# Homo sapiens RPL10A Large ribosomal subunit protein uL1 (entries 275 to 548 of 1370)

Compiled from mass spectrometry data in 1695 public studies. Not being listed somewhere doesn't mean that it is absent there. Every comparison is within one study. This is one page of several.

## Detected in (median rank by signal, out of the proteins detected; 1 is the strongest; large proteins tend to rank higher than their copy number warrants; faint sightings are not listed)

  JSQ-3 cells [#160 of 3300 (1 study)]
  SNU-423 cells [#240 of 6600 (1 study)]
  OVCAR-3 cells [#250 of 7300 (3 studies, 220 to 400)]
  stratum corneum [#170 of 3500 (1 study)]
  patient-derived glioblastoma cells [#180 of 4100 (1 study)]
  intervertebral disc (Homo sapiens with Mycobacterium tuberculosis) [#110 of 1400 (1 study)]
  intermediate monocytes [#190 of 4100 (1 study)]
  HFE cells [#120 of 1700 (1 study)]
  cancer-associated fibroblasts [#240 of 6700 (2 studies, 120 to 360)]
  epidermis of skin equivalent [#180 of 3700 (1 study)]
  neural progenitor cells [#180 of 4000 (6 studies, 110 to 510)]
  vertebra bone marrow [#220 of 5400 (1 study)]
  RPTEC/TERT1 cells [#170 of 3300 (2 studies, 170 to 180)]
  iPSC-derived midbrain progenitor cells [#240 of 6700 (1 study)]
  LN-18 cells [#140 of 2300 (1 study)]
  kidney tubular epithelial cells [#290 of 9200 (1 study)]
  143B cells [#200 of 4500 (1 study)]
  U251 cells [#220 of 5400 (3 studies, 150 to 320)]
  MM.1S cells [#230 of 5600 (8 studies, middle half 210 to 330)]
  VCaP cells [#240 of 6300 (2 studies, 180 to 300)]
  SUM159PT cells [#230 of 5600 (6 studies, 98 to 770)]
  EGI-1 cells [#230 of 5800 (1 study)]
  skin organoid epidermis [#260 of 7100 (1 study)]
  mammary xenograft tumor (Homo sapiens with Mus musculus) [#270 of 8100 (1 study)]
  Caco-2 cells [#200 of 4500 (7 studies, 58 to 1400)]
  blastocyst [#230 of 5800 (1 study)]
  giant cell tumor of bone cells [#260 of 7000 (1 study)]
  RPE1 cells [#170 of 3000 (5 studies, 69 to 290)]
  A375R cells [#230 of 5600 (1 study)]
  A673 cells [#240 of 5900 (2 studies, 150 to 330)]
  ES-2 cells [#220 of 4800 (1 study)]
  A549 cells (Homo sapiens with Influenza B virus) [#230 of 5300 (1 study)]
  head and neck squamous cell carcinoma tumor [#300 of 9200 (1 study)]
  PC-3 and PC-3M cells [#160 of 2600 (1 study)]
  HFF-1 cells [#210 of 4700 (4 studies, 59 to 240)]
  WPMY-1 cells [#170 of 3100 (1 study)]
  brain microvascular endothelial cells [#220 of 4900 (5 studies, 180 to 220)]
  CHME3 cells [#190 of 3800 (1 study)]
  SaOS-2 cells [#230 of 5400 (2 studies, 160 to 300)]
  kidney organoids [#190 of 3800 (2 studies, 170 to 220)]
  Flp-In T-REx 293 cells [#290 of 8300 (1 study)]
  CD34+ bone marrow cells [#200 of 4100 (1 study)]
  bronchial epithelial cells [#190 of 3700 (3 studies, 180 to 280)]
  iPSC-derived astrocytes [#260 of 6800 (4 studies, 210 to 300)]
  colon goblet cells [#260 of 6800 (1 study)]
  trophoblast stem cells [#230 of 5200 (2 studies, 130 to 330)]
  HL-60 cells [#220 of 4600 (6 studies, 100 to 440)]
  hTERT-BJ-5ta fibroblasts [#150 of 2300 (1 study)]
  SK-N-BE(2) cells (Homo sapiens with Human alphaherpesvirus 3) [#240 of 5600 (1 study)]
  HaCaT cells [#160 of 2300 (10 studies, middle half 100 to 230)]
  MIA PaCa-2 cells [#230 of 5100 (13 studies, middle half 190 to 290)]
  pancreatic cancer cells [#260 of 6300 (3 studies, 210 to 280)]
  Expi293F cells [#190 of 3400 (1 study)]
  transplanted colon organoids [#220 of 4700 (1 study)]
  bone marrow [#200 of 3800 (2 studies, 200 to 210)]
  placenta barrier model [#270 of 7000 (1 study)]
  IMR-32 cells [#180 of 3200 (1 study)]
  AMO-1 cells [#210 of 3900 (2 studies, 200 to 210)]
  HK-2 cells (Homo sapiens with Severe acute respiratory syndrome coronavirus 2) [#220 of 4300 (1 study)]
  BT-20 cells [#260 of 6000 (2 studies, 160 to 350)]
  PL-21 cells [#250 of 5700 (1 study)]
  SeAx cells [#200 of 3500 (1 study)]
  MCF7 cells [#210 of 4100 (38 studies, middle half 140 to 330)]
  92-1 cells [#180 of 2900 (1 study)]
  OCI-Ly1 cells [#300 of 7900 (1 study)]
  A549 cells (Homo sapiens with Simian adenovirus Y25 with Severe acute respiratory syndrome coronavirus 2) [#270 of 6400 (1 study)]
  2102Ep cells [#190 of 3200 (1 study)]
  AML blasts [#250 of 5800 (2 studies, 240 to 270)]
  Burkitt lymphoma tumor [#230 of 4900 (1 study)]
  CHLA-266 cells [#180 of 2700 (1 study)]
  kidney tubules [#240 of 5000 (1 study)]
  H1299 cells [#290 of 7300 (3 studies, 170 to 570)]
  NT2 cells [#260 of 6100 (2 studies, 180 to 350)]
  OMM2.3 cells [#190 of 3300 (1 study)]
  ARPE-19 cells [#270 of 6600 (2 studies, 120 to 430)]
  PL45 cells [#170 of 2500 (1 study)]
  QH cells [#200 of 3500 (1 study)]
  U2OS cells [#240 of 4800 (20 studies, middle half 150 to 320)]
  KGN cells [#220 of 4100 (3 studies, 220 to 230)]
  dermal fibroblasts [#250 of 5300 (10 studies, middle half 210 to 370)]
  GSC456 glioblastoma stem cells [#290 of 7000 (1 study)]
  MKL-1 cells (Homo sapiens with Merkel cell polyomavirus) [#220 of 3900 (1 study)]
  pluripotent stem cell-derived neurons [#220 of 4100 (1 study)]
  iPSC-derived astrocytes (Homo sapiens with JC polyomavirus) [#300 of 7600 (1 study)]
  C1R cells [#160 of 2200 (1 study)]
  TEX cells [#290 of 6800 (1 study)]
  colorectal cancer organoids [#240 of 4600 (4 studies, 180 to 380)]
  peripheral blood leukemia cells [#260 of 5600 (3 studies, 200 to 290)]
  PNT1A cells [#260 of 5300 (1 study)]
  THP-1 cells [#240 of 4400 (19 studies, middle half 190 to 390)]
  MDA-MB-231 cells [#230 of 4200 (39 studies, middle half 150 to 400)]
  monocyte-derived mature dendritic cells [#220 of 3900 (1 study)]
  urothelial cells (Homo sapiens with BK polyomavirus) [#310 of 7500 (1 study)]
  AML cells [#270 of 5800 (4 studies, 250 to 370)]
  CD34+ hematopoietic stem/progenitor cells [#300 of 7000 (1 study)]
  OKF6/TERT1 cells [#230 of 4100 (1 study)]
  SK-OV-3 cells [#220 of 3900 (5 studies, 110 to 420)]
  HFFF2 cells (Homo sapiens with Human betaherpesvirus 5) [#300 of 6800 (1 study)]
  HSB-2 cells [#210 of 3300 (1 study)]
  IGROV1 cells [#260 of 5200 (1 study)]
  HD-MB03 cells [#240 of 4300 (2 studies, 140 to 340)]
  induced hepatocytes [#280 of 5900 (1 study)]
  iPSC-derived cardioids [#250 of 4600 (1 study)]
  mature monocyte-derived dendritic cells [#230 of 3800 (1 study)]
  LS174T cells [#250 of 4700 (2 studies, 170 to 340)]
  MDA-MB-468 cells [#280 of 5600 (5 studies, 160 to 430)]
  Hep3B2.1-7 cells [#300 of 6600 (1 study)]
  H1944 cells [#190 of 2700 (1 study)]
  SK-N-SH cells (Homo sapiens with Japanese encephalitis virus) [#210 of 3200 (1 study)]
  keratinocytes [#240 of 4100 (6 studies, 120 to 370)]
  UPMD2 cells [#210 of 3200 (1 study)]
  differentiated neurons [#210 of 3200 (1 study)]
  HPB-ALL cells [#210 of 3200 (1 study)]
  SK-HEP-1 cells [#230 of 3600 (1 study)]
  gingival epithelial cells [#130 of 1100 (1 study)]
  451Lu cells [#240 of 4000 (1 study)]
  ovarian clear cell carcinoma cells [#300 of 6100 (1 study)]
  pheochromocytoma cells [#230 of 3600 (1 study)]
  pancreatic islets [#260 of 4700 (3 studies, 110 to 280)]
  SK-N-SH cells (Homo sapiens with West Nile virus) [#220 of 3200 (1 study)]
  enteroids [#300 of 6300 (1 study)]
  medulloblastoma tumor [#350 of 8300 (1 study)]
  activated CD4+ T cells [#220 of 3400 (1 study)]
  A1847 cells [#250 of 4400 (1 study)]
  HMC3 cells [#340 of 8100 (2 studies, 310 to 380)]
  urothelial cells [#330 of 7500 (1 study)]
  mature monocyte-derived dendritic cells (Homo sapiens with human herpesvirus 1) [#240 of 3800 (1 study)]
  Purkinje cells [#220 of 3400 (1 study)]
  neuroblastoma cells [#150 of 1600 (3 studies, 110 to 150)]
  T cells [#240 of 3700 (7 studies, 100 to 900)]
  CuFi-5 cells [#240 of 3700 (1 study)]
  breast cell lines [#190 of 2300 (1 study)]
  MDA-MB-231-LM2 cells [#290 of 5600 (1 study)]
  monocyte-derived mature dendritic cells (Homo sapiens with Human alphaherpesvirus 1) [#240 of 3900 (1 study)]
  HFFF-TERT fibroblasts (Homo sapiens with Human betaherpesvirus 5) [#330 of 7000 (2 studies, 230 to 420)]
  A2780 cells [#310 of 6100 (4 studies, 160 to 740)]
  NIH:OVCAR-3 cells [#280 of 4900 (1 study)]
  cardiac fibroblasts [#220 of 3200 (2 studies, 200 to 250)]
  naive T cells [#290 of 5400 (1 study)]
  brain organoids (Homo sapiens with Oropouche virus) [#290 of 5200 (1 study)]
  H460 cells [#280 of 4800 (2 studies, 210 to 340)]
  H226 cells [#220 of 3100 (1 study)]
  lentoid bodies [#370 of 8700 (1 study)]
  olfactory mucosa [#230 of 3300 (1 study)]
  NCI-H1568 cells [#340 of 7200 (1 study)]
  SK-N-SH cells [#230 of 3300 (1 study)]
  naive B cells [#230 of 3300 (2 studies, 160 to 300)]
  colorectal adenoma [#290 of 5200 (2 studies, 100 to 480)]
  thymus [#220 of 3100 (1 study)]
  skull bone marrow [#270 of 4300 (1 study)]
  3D bone model [#240 of 3300 (1 study)]
  HFFF-TERT fibroblasts (Homo sapiens with human cytomegalovirus) [#310 of 5800 (1 study)]
  C-33 A cells [#150 of 1400 (1 study)]
  T47D cells [#270 of 4300 (8 studies, middle half 220 to 300)]
  induced neurons [#320 of 5900 (5 studies, 180 to 580)]
  osteosarcoma cells [#350 of 7100 (1 study)]
  ventricular zone [#210 of 2600 (1 study)]
  anterior lens capsule [#310 of 5500 (1 study)]
  cancer cell lines [#350 of 6900 (2 studies)]
  HFF-1 cells (Homo sapiens with Monkeypox virus) [#230 of 3000 (1 study)]
  Huh7 cells (Homo sapiens with Zika virus) [#180 of 1800 (1 study)]
  fibroblasts (Homo sapiens with Murine respirovirus) [#360 of 7300 (1 study)]
  hTERT RPE-1 cells [#360 of 7100 (3 studies, 280 to 460)]
  thyroid gland [#270 of 4000 (3 studies, 190 to 290)]
  SQ20B cells [#240 of 3200 (1 study)]
  Ewing sarcoma xenograft tumors (Homo sapiens with Mus musculus) [#320 of 5600 (1 study)]
  A431/CCKBR cells [#250 of 3500 (1 study)]
  HPAF-II cells [#220 of 2700 (3 studies, 86 to 240)]
  MRC-5 cells (Homo sapiens with Simian adenovirus Y25 with Severe acute respiratory syndrome coronavirus 2) [#330 of 5900 (1 study)]
  NCI-H838 cells [#240 of 3100 (1 study)]
  peripheral blood AML blasts [#320 of 5500 (1 study)]
  skull [#280 of 4200 (2 studies, 220 to 340)]
  PSN1 cells [#400 of 8900 (1 study)]
  Huh7 cells (Homo sapiens with Dengue virus) [#180 of 1800 (1 study)]
  A549 cells (Homo sapiens with Human adenovirus C serotype 5) [#320 of 5600 (1 study)]
  iPSC-derived cardiomyocytes [#330 of 6000 (7 studies, 120 to 510)]
  cerebral organoids [#320 of 5400 (9 studies, middle half 220 to 530)]
  H1975 cells [#240 of 3000 (1 study)]
  SUIT-2 cells [#210 of 2300 (2 studies, 130 to 280)]
  T2 cells [#300 of 4700 (1 study)]
  bone marrow mesenchymal stromal cells [#300 of 4800 (2 studies, 200 to 400)]
  colon [#260 of 3500 (10 studies, middle half 210 to 390)]
  HaCaT cells (Homo sapiens with Human alphaherpesvirus 1) [#330 of 5800 (1 study)]
  peripheral blood leukocytes [#280 of 4100 (1 study)]
  THP-1 macrophages [#250 of 3200 (11 studies, middle half 230 to 340)]
  MNT-1 cells [#330 of 5800 (2 studies, 130 to 530)]
  skin fibroblasts [#280 of 4100 (9 studies, middle half 190 to 420)]
  LGG275 astrocytoma cells [#320 of 5300 (1 study)]
  pancreatic duct-like organoids [#320 of 5200 (2 studies, 310 to 320)]
  OE33 cells [#300 of 4600 (2 studies, 280 to 320)]
  JJN-3 cells [#410 of 8400 (1 study)]
  low-density neutrophils [#260 of 3200 (1 study)]
  AsPC-1 cells [#280 of 4000 (3 studies, 280 to 470)]
  epidermis [#210 of 2100 (4 studies, 110 to 1400)]
  WM-266-4 cells [#220 of 2500 (1 study)]
  trophectoderm stem cells [#250 of 3000 (1 study)]
  T24 cells [#300 of 4400 (4 studies, 220 to 730)]
  differentiated SH-SY5Y cells [#170 of 1300 (1 study)]
  HepAD38 cells [#300 of 4400 (1 study)]
  SK-BR-3 cells [#340 of 5600 (3 studies, 190 to 860)]
  diffuse intrinsic pontine glioma cells [#230 of 2600 (1 study)]
  myotubes [#230 of 2500 (3 studies, 220 to 230)]
  Caki-2 cells [#210 of 2100 (2 studies, 180 to 240)]
  iPSC-derived neurons [#380 of 6800 (6 studies, 72 to 1700)]
  UPMM3 cells [#260 of 3200 (1 study)]
  amniotic fluid cells [#240 of 2700 (1 study)]
  TT cells [#420 of 8100 (1 study)]
  LOUCY cells [#280 of 3600 (1 study)]
  OE19 cells [#270 of 3200 (1 study)]
  LUHMES cells [#320 of 4700 (2 studies, 85 to 560)]
  HFFF2 cells [#380 of 6700 (1 study)]
  granulosa cells [#300 of 4000 (4 studies, 270 to 560)]
  induced regulatory T cells [#280 of 3500 (1 study)]
  podocytes [#240 of 2700 (2 studies, 180 to 310)]
  mature monocyte-derived dendritic cells (Homo sapiens with human herpesvirus 2) [#290 of 3800 (1 study)]
  articular chondrocytes [#300 of 4000 (2 studies, 290 to 310)]
  ovarian carcinoma [#320 of 4400 (1 study)]
  HCC827 cells [#320 of 4500 (2 studies, 260 to 380)]
  colon organoids [#280 of 3300 (3 studies, 110 to 300)]
  spleen [#270 of 3200 (1 study)]
  iPSC-derived midbrain dopaminergic neurons [#400 of 6800 (2 studies, 230 to 560)]
  renal proximal tubular epithelial cells (Homo sapiens with BK polyomavirus) [#420 of 7500 (1 study)]
  triple-negative breast cancer cells [#230 of 2300 (1 study)]
  RPMI-8226 cells [#340 of 4900 (3 studies, 280 to 420)]
  CD3+ T cells [#270 of 3100 (1 study)]
  monocyte-derived mature dendritic cells (Homo sapiens with Human alphaherpesvirus 2) [#300 of 3900 (1 study)]
  UPMM2 cells [#270 of 3000 (1 study)]
  OSU-CLL cells [#140 of 840 (1 study)]
  testicular peritubular cells [#250 of 2600 (2 studies, 230 to 260)]
  HGEK-16 gingival keratinocytes (Homo sapiens with Aggregatibacter actinomycetemcomitans) [#280 of 3300 (1 study)]
  proximal tubular epithelial cells [#390 of 6400 (1 study)]
  esophageal epithelium [#250 of 2500 (1 study)]
  teratoma [#290 of 3400 (1 study)]
  HPAC cells [#240 of 2400 (3 studies, 170 to 330)]
  MelJuSo cells [#350 of 5000 (2 studies, 150 to 550)]
  C-28/I2 cells [#310 of 3800 (1 study)]
  HGEK-16 gingival keratinocytes [#280 of 3100 (1 study)]
  SEM cells [#450 of 8100 (1 study)]
  HFFF-TERT fibroblasts (Homo sapiens with Vaccinia virus) [#420 of 6900 (2 studies, 380 to 460)]
  SK-MEL-239 cells [#340 of 4700 (1 study)]
  luminal progenitor cells [#380 of 5800 (1 study)]
  lung airway cells [#200 of 1500 (1 study)]
  breast tumor [#290 of 3200 (9 studies, middle half 180 to 340)]
  pancreatic stellate cells [#260 of 2600 (2 studies, 120 to 410)]
  renal proximal tubular epithelial cells [#440 of 7500 (1 study)]
  NB1 cells [#460 of 8300 (2 studies, 180 to 750)]
  memory T cells [#380 of 5500 (1 study)]
  HGEK-16 gingival keratinocytes (Homo sapiens with Aggregatibacter aphrophilus) [#300 of 3300 (1 study)]
  oral squamous cell carcinoma [#350 of 4600 (1 study)]
  BPH1 cells [#200 of 1600 (1 study)]
  coronary artery smooth muscle cells [#310 of 3600 (2 studies, 290 to 330)]
  dermal microvascular endothelial cells [#420 of 6700 (2 studies, 180 to 660)]
  OVSAHO cells [#360 of 5000 (1 study)]
  DKFZ-BT40 cells [#390 of 5600 (1 study)]
  Hs 766T cells [#250 of 2400 (2 studies, 250 to 260)]
  MDA-MB-436 cells [#210 of 1600 (1 study)]
  SW480 and SW620 cells [#320 of 3700 (1 study)]
  liver metastasis [#440 of 7000 (1 study)]
  cortical plate [#270 of 2600 (1 study)]
  monocyte-derived dendritic cells [#240 of 2100 (1 study)]
  bone marrow stromal stem cells [#320 of 3700 (1 study)]
  amnion [#240 of 2100 (1 study)]
  HFFF-TERT fibroblasts [#440 of 6900 (2 studies, 380 to 500)]
  gastric tumor tissue immune cells [#220 of 1600 (1 study)]
  UMRC-2 cells [#260 of 2400 (1 study)]
  myoblasts [#280 of 2700 (2 studies, 200 to 360)]
  iPSC-derived macrophages [#360 of 4500 (4 studies, 280 to 380)]
  iPSC-derived dopaminergic neurons [#500 of 8800 (1 study)]
  H1688 cells [#250 of 2200 (1 study)]
  NCI-H660 cells [#530 of 9500 (1 study)]
  olfactory neuroepithelial cells [#290 of 2900 (1 study)]
  primary hepatocytes [#380 of 4900 (3 studies, 270 to 450)]
  K029A cells [#440 of 6600 (1 study)]
  WaGa cells (Homo sapiens with Merkel cell polyomavirus) [#350 of 4200 (1 study)]